== NCF2, Neutrophil cytosol factor 2, Homo sapiens ==

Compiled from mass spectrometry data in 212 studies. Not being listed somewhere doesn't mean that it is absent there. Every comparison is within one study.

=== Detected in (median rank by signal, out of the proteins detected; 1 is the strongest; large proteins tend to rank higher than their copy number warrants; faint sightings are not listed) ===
neutrophils [rank 130 of 3100 (4 studies, 120 to 260)]
blood neutrophils [rank 160 of 3500 (10 studies, middle half 110 to 210)]
monocytes (Homo sapiens with Zika virus) [rank 150 of 2800 (1 study)]
monocytes [rank 180 of 2900 (4 studies, 110 to 230)]
macrophages [rank 250 of 3600 (2 studies, 240 to 260)]
white blood cells [rank 200 of 2100 (2 studies, 180 to 210)]
pleura [rank 370 of 5500 (1 study)]
iPSC-derived macrophages [rank 340 of 4500 (4 studies, 270 to 700)]
NB4 cells [rank 320 of 3800 (1 study)]
monocyte-derived macrophages [rank 320 of 3400 (11 studies, middle half 180 to 530)]
MUTZ-3 cells [rank 390 of 4200 (1 study)]
microglia [rank 530 of 7200 (1 study)]
iPSC-derived microglia [rank 460 of 4800 (4 studies, 140 to 780)]
sputum [rank 270 of 1600 (2 studies, 220 to 310)]
circulating osteoprogenitor cells [rank 360 of 2900 (1 study)]
gingival crevicular fluid (Homo sapiens with microbial community) [rank 350 of 2500 (1 study)]
leukocytes [rank 220 of 880 (1 study)]
intermediate monocytes [rank 470 of 4100 (1 study)]
tumor-associated macrophages [rank 600 of 4700 (2 studies, 230 to 970)]
low-density neutrophils [rank 510 of 3200 (1 study)]
mature monocyte-derived dendritic cells (Homo sapiens with human herpesvirus 1) [rank 580 of 3800 (1 study)]
liver metastasis [rank 870 of 7000 (1 study)]
drain fluid [rank 410 of 1500 (1 study)]
mature monocyte-derived dendritic cells [rank 670 of 3800 (1 study)]
vertebra [rank 820 of 5700 (1 study)]
peripheral blood mononuclear cells [rank 840 of 5900 (5 studies, 360 to 1600)]
OCI-AML5 cells [rank 870 of 5900 (1 study)]
monocyte-derived mature dendritic cells [rank 770 of 3900 (1 study)]
monocyte-derived mature dendritic cells (Homo sapiens with Human alphaherpesvirus 1) [rank 780 of 3900 (1 study)]
AML blasts [rank 970 of 5800 (2 studies, 930 to 1000)]
melanoma [rank 1100 of 7300 (1 study)]
CD34+ hematopoietic stem/progenitor cells [rank 1100 of 7000 (1 study)]
bronchoalveolar lavage fluid [rank 570 of 1800 (5 studies, 420 to 1100)]
gingival crevicular fluid [rank 400 of 880 (1 study)]
uterine fluid [rank 670 of 2400 (1 study)]
synovial membrane [rank 1200 of 7000 (1 study)]
pelvis [rank 1100 of 5400 (1 study)]
bone marrow leukemic blasts [rank 690 of 2200 (1 study)]
HMy2.C1R cells [rank 1300 of 7700 (1 study)]
surgical drain fluid [rank 640 of 1700 (1 study)]
bone marrow [rank 970 of 3800 (2 studies, 940 to 1000)]
monocyte-derived mature dendritic cells (Homo sapiens with Human alphaherpesvirus 2) [rank 990 of 3900 (1 study)]
sonicate fluid [rank 840 of 2700 (1 study)]
nasal secretions [rank 620 of 1400 (1 study)]
mature monocyte-derived dendritic cells (Homo sapiens with human herpesvirus 2) [rank 1000 of 3800 (1 study)]
blood serum [rank 620 of 1300 (1 study)]
saliva [rank 470 of 790 (3 studies, 410 to 770)]
lung [rank 1400 of 5800 (5 studies, 990 to 1800)]
skull [rank 1300 of 5100 (1 study)]
pancreatic tumor [rank 1600 of 8200 (2 studies, 1400 to 1900)]
wound fluid [rank 490 of 750 (1 study)]
blood [rank 1200 of 3400 (1 study)]
peripheral blood leukemia cells [rank 1500 of 5600 (3 studies, 1100 to 3300)]
C1R cells [rank 940 of 2200 (1 study)]
SD-1 cells [rank 1500 of 5700 (1 study)]
lung tumor [rank 1600 of 5700 (4 studies, 1500 to 3400)]
vertebra bone marrow [rank 1600 of 5400 (1 study)]
thrombus [rank 910 of 1800 (2 studies, 750 to 1100)]
peripheral blood AML blasts [rank 1600 of 5500 (1 study)]
THP-1 cells (Homo sapiens with Semliki Forest virus) [rank 1600 of 4900 (1 study)]
colorectal tumor [rank 1800 of 6100 (3 studies, 1700 to 3000)]
SKM-1 cells [rank 1800 of 6000 (1 study)]
THP-1 macrophages [rank 1700 of 5200 (6 studies, 1100 to 3200)]
TEX cells [rank 2000 of 6800 (1 study)]
head and neck squamous cell carcinoma tumor [rank 2300 of 9200 (1 study)]
3D bone model [rank 1400 of 3300 (1 study)]
RC-K8 cells [rank 2300 of 7800 (1 study)]
pelvis bone marrow [rank 1900 of 5500 (1 study)]
T2 cells [rank 1900 of 4700 (1 study)]
THP-1 macrophages (Homo sapiens with Vaccinia virus) [rank 2300 of 7200 (1 study)]
chronic lymphocytic leukemia cells [rank 1700 of 3800 (3 studies, 280 to 1900)]
acute myeloid leukemia cells [rank 1800 of 4300 (1 study)]
carotid atherosclerotic plaque [rank 1900 of 4400 (1 study)]
mobilized peripheral blood CD34+ cells [rank 2600 of 8300 (1 study)]
lymphoblastoid cells [rank 1700 of 3600 (2 studies, 1600 to 1800)]
oral squamous cell carcinoma [rank 2000 of 4600 (1 study)]
skin [rank 1700 of 3400 (4 studies, 1300 to 2000)]
RPMI-8226 cells [rank 2400 of 6200 (2 studies, 1900 to 3000)]
OCI-AML2 cells [rank 2400 of 6100 (1 study)]
tumor [rank 2500 of 6200 (1 study)]
kidney [rank 2100 of 4600 (2 studies, 230 to 4100)]
skull bone marrow [rank 2100 of 4300 (1 study)]
bronchial epithelial cells (Homo sapiens with Severe acute respiratory syndrome-related coronavirus) [rank 2400 of 5400 (1 study)]
metastatic pancreatic ductal adenocarcinoma tumor [rank 2800 of 7000 (1 study)]
urinary bladder [rank 2300 of 4600 (1 study)]
bronchial epithelial cells (Homo sapiens with Severe acute respiratory syndrome coronavirus 2) [rank 2500 of 5400 (1 study)]
AML cells [rank 2600 of 5800 (2 studies, 2200 to 3000)]
bronchial epithelial cells [rank 2600 of 5500 (1 study)]
stratum corneum [rank 2100 of 3500 (1 study)]
MM.1S cells [rank 3100 of 6800 (5 studies, 2100 to 4400)]
THP-1 cells [rank 2700 of 5100 (9 studies, middle half 1600 to 3400)]
liver [rank 2800 of 5600 (4 studies, 2300 to 3600)]
aortic valve [rank 2300 of 3800 (1 study)]
colon [rank 2700 of 4800 (3 studies, 800 to 2800)]
leukemic stem/progenitor cells [rank 3400 of 7800 (1 study)]
ileum [rank 2400 of 3500 (1 study)]
PLB-985 cells [rank 3100 of 5900 (1 study)]
Kasumi-1 cells [rank 2900 of 5000 (2 studies, 1700 to 4100)]
exocrine pancreas [rank 3400 of 6700 (1 study)]
U1 cells (Homo sapiens with Human immunodeficiency virus 1) [rank 3400 of 6400 (1 study)]
Mono-Mac-6 cells [rank 3300 of 6000 (1 study)]
colon mucosa [rank 2900 of 4600 (2 studies, 2400 to 3400)]
HaCaT cells (Homo sapiens with Human alphaherpesvirus 1) [rank 3600 of 6600 (1 study)]
ovarian tumor [rank 3800 of 7300 (3 studies, 3700 to 4700)]
PL-21 cells [rank 3400 of 5700 (1 study)]
ovarian carcinoma [rank 3000 of 4400 (1 study)]
SIG-M5 cells [rank 3500 of 5800 (1 study)]
pancreatic stroma [rank 3400 of 5300 (1 study)]
colorectal adenoma [rank 3600 of 6300 (2 studies, 3300 to 4000)]
breast tumor [rank 3800 of 6700 (1 study)]
tonsil [rank 3300 of 5000 (1 study)]
MV4-11 cells [rank 4200 of 8100 (2 studies, 3300 to 5000)]
left ventricle [rank 3500 of 5800 (2 studies, 2100 to 5000)]
breast [rank 3800 of 6600 (2 studies, 3600 to 4100)]
EOL-1 cells [rank 3600 of 5900 (1 study)]
U-937 cells [rank 3900 of 6400 (3 studies, 3800 to 5000)]
MM6 cells [rank 3800 of 5900 (1 study)]
KG-1 cells [rank 3900 of 6000 (1 study)]
SUM159PT cells [rank 3700 of 5500 (1 study)]
A549 cells [rank 4400 of 7500 (1 study)]
adrenal gland [rank 4300 of 6900 (2 studies, 4300 to 4400)]
skin organoid epidermis [rank 4400 of 7100 (1 study)]
MOLM-13 cells [rank 4800 of 7600 (2 studies, 3200 to 6400)]
HaCaT cells [rank 4600 of 6600 (1 study)]
lymphoma cell lines [rank 5800 of 9100 (1 study)]
Merkel cell carcinoma xenograft tumor (Homo sapiens with Mus musculus) [rank 6400 of 11000 (1 study)]

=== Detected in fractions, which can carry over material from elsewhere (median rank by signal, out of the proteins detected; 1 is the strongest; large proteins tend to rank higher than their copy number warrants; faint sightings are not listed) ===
salivary pellicle, 3-min pellicle [rank 63 of 440 (1 study)]
neutrophils, cytosol [rank 130 of 1500 (1 study)]
wound fluid, peptide fraction (<30 kDa filtrate) [rank 140 of 840 (1 study)]
bronchoalveolar lavage fluid, depleted of abundant proteins [rank 200 of 1700 (1 study)]
saliva, extracellular vesicles [rank 330 of 1100 (1 study)]

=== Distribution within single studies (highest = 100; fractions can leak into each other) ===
Kupffer cells 100
OCI-AML5 cells 100, SD-1 cells 45, SKM-1 cells 37, OCI-AML2 cells 22, down to ML-2 cells 1
CCRF-SB cells 100, COG-LL-355h cells 72, COG-LL-356h cells 71, COG-LL-394h cells 40, down to Jurkat cells 2
stromal vascular fraction 100, white adipose tissue 18

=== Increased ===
7 days storage vs immediate processing, citrate tube [large extracellular vesicles isolated from blood plasma of healthy adults]: quantified only in Citrate 7 d (n=3)
100 U interferon-beta vs vehicle at time point 7 [primary human CD4 T cells]: 1.5x (n=4)
1000 U interferon-beta vs vehicle at time point 7 [primary human CD4 T cells]: 1.5x (n=4)
7 h after BCR stimulation vs before stimulation [primary chronic lymphocytic leukemia B cells from peripheral blood of patients, cultured ex vivo]: 2x (n=6)
12 h after BCR stimulation vs before stimulation [primary chronic lymphocytic leukemia B cells from peripheral blood of patients, cultured ex vivo]: 3.5x (n=6)
24 h after BCR stimulation vs before stimulation [primary chronic lymphocytic leukemia B cells from peripheral blood of patients, cultured ex vivo]: 6.7x (n=6)
48 h after BCR stimulation vs before stimulation [primary chronic lymphocytic leukemia B cells from peripheral blood of patients, cultured ex vivo]: 4.3x (n=6)
96 h after BCR stimulation vs before stimulation [primary chronic lymphocytic leukemia B cells from peripheral blood of patients, cultured ex vivo]: 2.9x (n=6)
inflamed Crohn's disease vs non-IBD control [colon mucosa from surgical resections of humans]: 2.1x (n=8)
elesclomol with CuCl2 vs vehicle (DMSO) [human HT-1080 fibrosarcoma cells]: 2x (n=3)
10 mM FAC vs untreated [human Huh7 hepatoma cells]: 2x (n=4)
10 mM FAC with copper vs untreated [human Huh7 hepatoma cells]: 3.7x (n=4)
10 mM FAC with copper vs 10 mM FAC alone [human Huh7 hepatoma cells]: 1.8x (n=4)
ulcer edge vs paired non-involved tissue [ileal biopsies from patients with Crohn's disease]: 2x (n=8)
IFNγ plus LPS (48 h) vs untreated [macrophages differentiated from human induced pluripotent stem cells]: 1.8x (n=3)
IL-4 (48 h) vs untreated [macrophages differentiated from human induced pluripotent stem cells]: 1.7x (n=3)
CTL019 CAR-T cells (3 days) vs no CAR-T cells, non-targeting control [human JeKo-1 mantle cell lymphoma cells with CRISPR activation]: 47x (n=3)
hepatocellular carcinoma tumor vs adjacent non-tumorous liver [immune cell-depleted cell pellets (tumor, hepatocyte and stromal cells) from liver tissue of patients with hepatocellular carcinoma]: 1.8x (n=29)
CTCF degradation by IAA (24 h) vs untreated [human SEM B-cell acute lymphoblastic leukemia cells carrying an auxin-inducible degron on CTCF]: 2x (n=3)
CTCF degradation by IAA (48 h) vs untreated [human SEM B-cell acute lymphoblastic leukemia cells carrying an auxin-inducible degron on CTCF]: 3x (n=3)
2 days after wounding vs 1 day after wounding [full-thickness skin biopsies from leg wounds of healthy older adults]: 2.2x (n=14)
7 days after wounding vs 1 day after wounding [full-thickness skin biopsies from leg wounds of healthy older adults]: 1.6x (n=14)
periprosthetic joint infection vs non-infectious arthroplasty failure [sonicate fluid from arthroplasty components removed at revision surgery from people]: 7.8x (n=24)
40 nM bis-HTE-dd-cGAMP for 18 h vs untreated [human THP-1 monocytic cells]: 5.2x (n=4)
PMA-differentiated M0 macrophages vs undifferentiated THP-1 monocytes [PMA-differentiated human THP-1 macrophages vs human THP-1 cells]: 7.7x (n=3)
prostratin vs untreated [human U1 promonocytic cells latently infected with HIV-1]: 2.9x (n=3)
DON vs untreated [human U1 promonocytic cells latently infected with HIV-1]: 1.4x (n=3)
DON plus prostratin vs untreated [human U1 promonocytic cells latently infected with HIV-1]: 1.7x (n=3)
EL133 vs DMSO [human U2OS cells]: 2.1x (n=4)
Bardoxolone vs DMSO [human U2OS cells]: 2x (n=4)
reconditioning with whole blood vs decellularized [tissue-engineered human veins]: 2.8x (n=15)

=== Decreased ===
EBV infection (4 days) vs uninfected [primary B cells isolated from human peripheral blood and cultured]: 1.3x (n=3)
ARDS vs healthy control [sorted CD14++CD16- classical blood monocytes of adults]: 2x (n=4)
doxycycline-induced EWSR1-FLI1 knockdown vs untreated [human MHH-ES-1 Ewing sarcoma cells with doxycycline-inducible EWSR1-FLI1 shRNA]: 1.5x (n=3)
E14 (1 µM, 18 h) vs DMSO [human MM.1S multiple myeloma cells]: 1.6x (n=4)
interleukin-4 (M2a polarisation) vs M-CSF-only control [surface proteins of human monocyte-derived macrophages differentiated in culture from CD14+ blood monocytes]: 1.8x (n=2)
IFN-γ (24 h) vs no IFN-γ, both with negative control siRNA [human NCI-H1944 lung adenocarcinoma cells]: 1.5x (n=3)
IFN-γ (48 h) vs no IFN-γ, both with negative control siRNA [human NCI-H1944 lung adenocarcinoma cells]: 1.4x (n=3)
IFN-γ (24 h) vs no IFN-γ, both with PTP4A1 siRNA [human NCI-H1944 lung adenocarcinoma cells]: 1.7x (n=3)
IFN-γ (48 h) vs no IFN-γ, both with PTP4A1 siRNA [human NCI-H1944 lung adenocarcinoma cells]: 1.6x (n=3)
EZH2 inhibitor vs DMSO [human OCI-Ly7 diffuse large B cell lymphoma cells]: 1.7x (n=4)
EZH2 inhibitor vs DMSO [human OCI-Ly8 diffuse large B cell lymphoma cells]: 1.8x (n=4)
primary ciliary dyskinesia vs cystic fibrosis before therapy [sputum of adults and adolescents]: 1.8x (n=29)
chronic vs acute stimulation at day 8 [in vitro stimulated primary human T cells]: 4.3x (n=3)

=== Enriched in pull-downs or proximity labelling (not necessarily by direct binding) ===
BirA-KINDLIN3 vs wild type, both with biotin [streptavidin pull-downs from human NB4 promyelocytic leukemia cells differentiated with ATRA for 7 days]: 6.3x (n=3)
BirA-KINDLIN3 vs wild type, both without added biotin [streptavidin pull-downs from human NB4 promyelocytic leukemia cells differentiated with ATRA for 7 days]: 2.1x (n=3)

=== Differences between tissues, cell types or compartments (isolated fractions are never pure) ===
immune-enriched vs tumor-enriched cellular neighborhood [archival FFPE triple-negative breast cancer tissue, laser-microdissected cellular neighborhoods]: quantified only in immune-enriched (n=4)
low-density vs normal-density neutrophils, both from G-CSF-treated donors [Homo sapiens]: 3.3x lower (n=6)
low-density vs normal-density neutrophils, both after surgery [Homo sapiens]: 2.5x lower (n=4)
monocytes vs CD8+ T cells [Homo sapiens]: 46x higher (n=4)
stroma vs tumor epithelium [Homo sapiens]: 3x higher (n=15)
skull vs vertebra [Homo sapiens]: 1.7x lower (n=15)
whole adipose tissue vs stromal vascular fraction [Homo sapiens]: 5.5x lower (n=7)

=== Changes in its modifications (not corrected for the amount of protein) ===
S312 phosphorylation (P19878): lipid-tethered Siglec-9 glycopolypeptide vs vehicle, both with LPS for 5 min [CMAS knockout THP-1 macrophages stimulated with LPS]: 2.4x higher (n=3)
T233 phosphorylation (P19878): 10% serum (10 min) vs untreated [human HaCaT cells]: 2.3x lower (n=4)